Acsf2 Medium-chain acyl-CoA ligase ACSF2, mitochondrial in Mus musculus [Q8VCW8] (entries 1 to 244 of 489)

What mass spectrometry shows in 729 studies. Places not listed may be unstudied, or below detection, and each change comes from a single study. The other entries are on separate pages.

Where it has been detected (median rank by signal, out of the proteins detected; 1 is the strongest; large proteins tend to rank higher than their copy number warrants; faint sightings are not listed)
- intestinal epithelial cells; #92 of 7300 (1 study)
- proximal colon; #90 of 5900 (1 study)
- colon crypt stem cells; #57 of 1600 (1 study)
- cecum; #98 of 4200 (1 study)
- colon absorptive progenitor cells; #71 of 1600 (1 study)
- B cells; #150 of 6000 (3 studies, 92 to 1100)
- colon epithelial cells; #160 of 5800 (4 studies, 50 to 480)
- liver; #160 of 4400 (98 studies, middle half 130 to 280)
- granulosa cells; #140 of 3200 (1 study)
- spleen B cells; #190 of 5900 (2 studies)
- hepatocytes; #160 of 3600 (6 studies, 120 to 1400)
- marginal zone B cells; #200 of 4900 (1 study)
- splenic marginal zone B cells; #200 of 4900 (1 study)
- trachea; #110 of 1300 (1 study)
- splenic red pulp macrophages; #250 of 6400 (1 study)
- colon secretory progenitor cells; #110 of 1100 (1 study)
- submandibular gland; #200 of 3900 (1 study)
- colon enterocytes; #130 of 1500 (1 study)
- colon epithelium (Mus musculus with Citrobacter rodentium); #290 of 6300 (1 study)
- distal colon; #300 of 6000 (1 study)
- reprogrammed hepatocytes; #240 of 3800 (1 study)
- Y1 cells; #230 of 3400 (1 study)
- activated B cells; #370 of 7800 (2 studies, 240 to 500)
- colon tuft cells; #120 of 830 (1 study)
- liver sinusoidal endothelial cells; #370 of 6500 (1 study)
- liver endothelial cells; #290 of 4100 (1 study)
- adipose tissue; #390 of 6500 (1 study)
- large intestine; #420 of 7300 (1 study)
- alveolar type 2 cells; #320 of 3700 (1 study)
- primary hepatocytes; #380 of 4900 (2 studies, 140 to 620)
- cortical cultures; #380 of 4200 (1 study)
- colon; #340 of 3300 (12 studies, middle half 260 to 500)
- circle of Willis; #390 of 4000 (1 study)
- B16 cells; #470 of 5600 (1 study)
- spleen; #550 of 6300 (12 studies, middle half 410 to 870)
- MEF cells; #550 of 5100 (1 study)
- brown adipose tissue; #480 of 3800 (12 studies, middle half 360 to 620)
- spinal cord stem cell cultures; #560 of 4900 (1 study)
- EpH4 cells; #340 of 1800 (1 study)
- KP-1 cells; #500 of 3600 (1 study)
- gastric epithelial cells; #550 of 4400 (1 study)
- CGR8 cells; #690 of 6000 (1 study)
- kidney (Mus musculus with Mouse kidney parvovirus); #410 of 2100 (1 study)
- ovary; #760 of 6900 (2 studies, 390 to 1100)
- suprachiasmatic nucleus; #360 of 1500 (1 study)
- midbrain; #660 of 5100 (1 study)
- dentate gyrus; #640 of 4700 (1 study)
- astrocytes; #770 of 6800 (2 studies, 220 to 1300)
- dendritic cells; #220 of 560 (1 study)
- forebrain; #660 of 4700 (2 studies, 210 to 1100)
- cortical cultures (Mus musculus with Human alphaherpesvirus 1); #630 of 4100 (1 study)
- brain endothelial cells; #650 of 4300 (5 studies, 460 to 830)
- neural stem cells; #640 of 4000 (3 studies, 110 to 1800)
- sublingual gland; #640 of 3900 (1 study)
- glomerular endothelial cells; #670 of 4000 (1 study)
- cortical GFP-negative cells; #670 of 3900 (2 studies, 500 to 840)
- bEnd.3 cells; #780 of 5300 (2 studies, 730 to 830)
- testis; #740 of 4800 (10 studies, middle half 650 to 970)
- cardiomyocytes; #460 of 1800 (3 studies, 410 to 660)
- fibroblasts; #860 of 6400 (2 studies, 730 to 990)
- hepatoma cells; #1000 of 8600 (1 study)
- LM3 cells; #830 of 5800 (1 study)
- subcutaneous adipose tissue; #870 of 6200 (2 studies, 640 to 1100)
- natural killer cells; #750 of 4600 (2 studies, 620 to 880)
- naive CD8+ T cells; #770 of 4700 (2 studies, 760 to 780)
- blastocyst; #750 of 4300 (4 studies, 490 to 1100)
- mini-oocytes; #900 of 6000 (1 study)
- cortical astrocytes; #740 of 3900 (2 studies, 640 to 840)
- left ventricle; #820 of 4700 (6 studies, 640 to 940)
- heart infarct border zone; #650 of 2900 (1 study)
- lung fibroblasts; #1000 of 7100 (1 study)
- colon (Mus musculus with Citrobacter rodentium); #830 of 4700 (1 study)
- peritoneal exudate cells; #840 of 4700 (1 study)
- gonadal white adipocytes; #1100 of 7600 (1 study)
- ventral tegmental area; #700 of 3200 (1 study)
- hematopoietic stem cells; #480 of 1500 (3 studies, 310 to 670)
- intestine; #1100 of 7600 (3 studies, 820 to 2400)
- mixed forebrain culture; #720 of 3300 (1 study)
- right ventricle; #870 of 4800 (4 studies, 700 to 1000)
- subcutaneous white adipose tissue; #990 of 6100 (3 studies, 480 to 1200)
- heart left ventricle; #760 of 3500 (6 studies, 310 to 1100)
- embryo head; #1100 of 7400 (1 study)
- AML12 cells; #820 of 4100 (3 studies, 560 to 1200)
- heart; #820 of 3800 (32 studies, middle half 600 to 1000)
- thalamus; #960 of 5200 (2 studies)
- colonic mucus; #520 of 1500 (1 study)
- hypothalamus; #1000 of 6000 (7 studies, 640 to 1400)
- mesangial cells; #800 of 3500 (1 study)
- stomach; #1200 of 7700 (3 studies, 710 to 1900)
- bone marrow pro/pre-B cells; #890 of 4200 (1 study)
- N9 microglia; #1100 of 6300 (1 study)
- T cells; #1000 of 5100 (4 studies, 930 to 4000)
- ileum; #890 of 3800 (2 studies, 810 to 980)
- lung tumor; #1100 of 5500 (1 study)
- KPK cells; #880 of 3700 (1 study)
- cancer-associated fibroblasts; #1100 of 5500 (1 study)
- microglia; #1100 of 6000 (9 studies, middle half 920 to 1500)
- spleen T cells; #840 of 3300 (1 study)
- lung; #1000 of 5000 (21 studies, middle half 750 to 1500)
- middle cerebral artery; #480 of 1100 (1 study)
- liver-recruited macrophages; #1000 of 4600 (1 study)
- small intestine epithelium; #960 of 4200 (2 studies, 640 to 1300)
- kidney; #1100 of 5100 (23 studies, middle half 820 to 1600)
- feces (microbial community with Mus musculus); #420 of 750 (1 study)
- hippocampal neurons; #1300 of 7300 (2 studies, 740 to 1900)
- spinal cord neural stem cells; #1200 of 5400 (1 study)
- spermatogonia; #1200 of 5900 (2 studies)
- visceral adipose tissue; #1300 of 6300 (2 studies, 1200 to 1300)
- epididymal white adipose tissue; #1100 of 4800 (5 studies, 720 to 2100)
- left atrium; #1200 of 5300 (2 studies, 830 to 1700)
- preMegE bone marrow progenitors; #1100 of 4200 (1 study)
- gastruloids; #1200 of 5000 (1 study)
- back skin dermis; #750 of 1900 (1 study)
- pre-B cells; #960 of 3000 (2 studies, 810 to 1100)
- prefrontal cortex; #1300 of 5600 (4 studies, 890 to 1600)
- brain; #1200 of 4400 (45 studies, middle half 970 to 1500)
- Hoxb8-FL cells; #900 of 2600 (1 study)
- peritoneal macrophages; #1500 of 6800 (1 study)
- spinal cord; #1000 of 3300 (5 studies, 600 to 1200)
- glomeruli; #1700 of 9700 (1 study)
- pancreatic epithelial cells; #1300 of 5400 (1 study)
- RIL-175 cells; #780 of 1900 (1 study)
- small intestine; #1400 of 6000 (2 studies, 1300 to 1500)
- intestinal organoids; #1200 of 4600 (3 studies, 1200 to 1900)
- corpus callosum; #1300 of 5100 (2 studies)
- γδT17 cells; #1400 of 6100 (1 study)
- hippocampal slice culture; #760 of 1800 (1 study)
- peritoneal mast cells; #1200 of 4700 (1 study)
- diaphragm; #1400 of 6100 (1 study)
- kidney glomerulus; #1700 of 8800 (1 study)
- medial prefrontal cortex; #900 of 2400 (1 study)
- lymph node fibroblastic reticular cells; #970 of 2800 (1 study)
- kidney tubules; #1400 of 6100 (2 studies, 1300 to 1600)
- right atrium; #1400 of 5500 (2 studies, 1200 to 1600)
- cerebral cortex; #1300 of 4800 (14 studies, middle half 940 to 1600)
- immortalized macrophages; #1300 of 4900 (1 study)
- gonadal adipose tissue; #1500 of 6400 (1 study)
- E0771 cells; #1500 of 6000 (1 study)
- lineage-negative bone marrow cells; #1200 of 4000 (1 study)
- alveolar macrophages; #1200 of 4000 (1 study)
- skeletal muscle fibers; #830 of 1800 (1 study)
- brainstem; #1100 of 3300 (1 study)
- type II pneumocytes; #780 of 1600 (1 study)
- striatum; #1400 of 5100 (9 studies, middle half 1100 to 1800)
- MH22a cells; #1600 of 6300 (1 study)
- skin; #1500 of 5400 (2 studies, 1400 to 1600)
- cortico-hippocampal neurons; #1200 of 3800 (1 study)
- glomerulus; #1300 of 4200 (5 studies, 670 to 1400)
- fetal liver HSPCs; #1200 of 3800 (1 study)
- cerebellum; #1400 of 4500 (10 studies, middle half 950 to 1700)
- Hepa 1-6 cells; #1600 of 6100 (2 studies, 1100 to 2100)
- tendon; #1200 of 3600 (1 study)
- lung neutrophils; #1300 of 3800 (1 study)
- spinal cord macrophages; #1900 of 8400 (1 study)
- muscle-tendon junction; #1200 of 3400 (1 study)
- neural progenitor cells; #1300 of 4000 (2 studies, 500 to 2100)
- thymus; #1800 of 7800 (3 studies, 1800 to 2500)
- ear dermis; #930 of 2000 (1 study)
- hippocampus; #1400 of 4300 (42 studies, middle half 1200 to 1600)
- thoracic aorta; #1900 of 7900 (1 study)
- full-grown oocytes; #1300 of 3800 (2 studies, 1200 to 1400)
- cortex; #1200 of 3400 (4 studies, 920 to 1300)
- B16-F10 cells; #1800 of 7400 (1 study)
- CD4+ T cells; #1700 of 6600 (8 studies, middle half 1300 to 3300)
- ileum (Mus musculus with Schistosoma mansoni); #700 of 1100 (1 study)
- CD8+ T cells; #1700 of 6500 (14 studies, middle half 1100 to 2400)
- NIH-3T3 cells; #1700 of 6200 (4 studies, 120 to 3200)
- aorta; #1400 of 4000 (4 studies, 1000 to 3100)
- naive CD4+ T cells; #1300 of 3500 (4 studies, 1100 to 1500)
- ventral mesencephalon; #840 of 1500 (1 study)
- podocytes; #1600 of 5500 (2 studies, 1000 to 2300)
- iKras PDAC cells; #1600 of 5100 (1 study)
- jejunum; #1500 of 4500 (4 studies, 680 to 3000)
- inhibitory forebrain neurons; #1400 of 3800 (1 study)
- intestinal crypts; #1400 of 3800 (2 studies, 1300 to 1400)
- lymph node T cells; #1900 of 7000 (1 study)
- cardiac endothelial cells; #1000 of 2100 (1 study)
- preosteoclasts; #1700 of 5600 (1 study)
- prostate; #1300 of 3100 (2 studies, 1200 to 1400)
- dorsal root ganglion macrophages; #980 of 1900 (1 study)
- olfactory bulb; #1400 of 3600 (3 studies, 620 to 2300)
- dorsal root ganglion; #2000 of 7900 (3 studies, 910 to 2200)
- skin fibroblasts; #1700 of 5400 (1 study)
- medial forebrain bundle; #910 of 1500 (1 study)
- forepaw; #1400 of 3500 (1 study)
- sciatic nerve; #1900 of 6400 (5 studies, 1000 to 2400)
- cecal contents (microbial community with Mus musculus); #1000 of 1800 (1 study)
- nucleus accumbens; #950 of 1600 (4 studies, 620 to 1000)
- embryonic fibroblasts; #1700 of 5300 (24 studies, middle half 1200 to 2300)
- LSK hematopoietic stem and progenitor cells; #940 of 1500 (1 study)
- LLC cells; #1800 of 5500 (1 study)
- 3T3-L1 adipocytes; #1300 of 3000 (1 study)
- C2C12 cells; #1900 of 6100 (2 studies, 1600 to 2300)
- preCFU-E bone marrow progenitors; #1600 of 4400 (1 study)
- mammary xenograft tumor (Homo sapiens with Mus musculus); #2200 of 8100 (1 study)
- lacrimal gland; #950 of 1500 (1 study)
- BMA3.1A7 cells; #1900 of 5500 (1 study)
- bone marrow; #1700 of 4400 (4 studies, 1200 to 2400)
- activated T cells; #1200 of 2300 (1 study)
- pancreas; #2100 of 7000 (3 studies, 610 to 2200)
- mast cells; #2000 of 6600 (1 study)
- sperm; #1600 of 4200 (1 study)
- cerebral microvessels; #1200 of 2300 (1 study)
- primary myoblasts; #1600 of 4100 (1 study)
- anterior presomitic mesoderm; #2300 of 7500 (1 study)
- soleus muscle; #1800 of 4500 (6 studies, 1200 to 1900)
- cultured microglia; #2200 of 7000 (1 study)
- bone marrow inflammatory monocytes; #2200 of 6700 (1 study)
- cardiac outflow tract; #2100 of 6200 (1 study)
- muscle stem cells; #2100 of 5900 (2 studies, 890 to 3300)
- femur; #2200 of 6200 (1 study)
- skeletal muscle; #2000 of 5200 (4 studies, 820 to 3300)
- aortic root; #1400 of 2400 (1 study)
- nucleus pulposus; #1800 of 4300 (1 study)
- dentate gyrus granule cell layer; #1700 of 3700 (1 study)
- somites; #2400 of 7500 (1 study)
- forearm bone; #2200 of 6400 (1 study)
- superior mesenteric artery; #1400 of 2400 (1 study)
- embryonic cerebral cortex; #2200 of 6200 (2 studies, 1700 to 2700)
- blood myeloid cells; #2200 of 6000 (1 study)
- MII oocytes; #2000 of 5200 (3 studies, 1600 to 2300)
- blood progenitor cells; #2600 of 8300 (1 study)
- mIMCD-3 cells; #2000 of 5100 (2 studies, 1600 to 2500)
- pulmonary artery smooth muscle cells; #1400 of 2200 (1 study)
- 8-cell embryo; #1800 of 3900 (2 studies, 1300 to 2300)
- Th2 cells; #2500 of 7200 (2 studies, 2200 to 2700)
- pelvis; #2300 of 6100 (1 study)
- Ba/F3 cells; #2000 of 4900 (3 studies, 1700 to 3000)
- posterior presomitic mesoderm; #2500 of 7400 (1 study)
- frontal cortex; #1900 of 4200 (3 studies, 940 to 2600)
- late 1-cell embryo; #2100 of 5200 (2 studies, 1800 to 2400)
- MIN6 cells; #2700 of 8300 (1 study)
- late 2-cell embryo; #2200 of 5200 (2 studies, 1900 to 2400)
- bone marrow-derived macrophages; #2400 of 6200 (5 studies, 1700 to 3400)
- pancreatic cancer cells; #2500 of 7100 (1 study)
- back skin; #1800 of 3600 (1 study)
- activated splenocytes; #2200 of 5000 (1 study)
- morula; #2000 of 4300 (2 studies)
- calvaria; #2100 of 4600 (1 study)
- MutuDC cells; #2500 of 6400 (1 study)
- bone marrow-derived dendritic cells; #1600 of 2600 (1 study)
- ML-1 cells; #2600 of 7000 (1 study)
- BV-2 cells; #2900 of 8100 (1 study)
- 2-cell embryo; #1500 of 2200 (1 study)